# Uncharacterized protein (M0XIV0), Hordeum vulgare

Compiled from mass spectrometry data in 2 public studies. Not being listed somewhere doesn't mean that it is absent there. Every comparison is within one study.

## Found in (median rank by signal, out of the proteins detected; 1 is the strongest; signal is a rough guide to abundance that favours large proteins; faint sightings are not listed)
  root; #1200 of 1900 (1 study)
  root tip; #2600 of 3900 (1 study)

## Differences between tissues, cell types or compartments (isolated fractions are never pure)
  Hordeum vulgare; shoot vs root, untreated: 2.1-fold lower (n=3)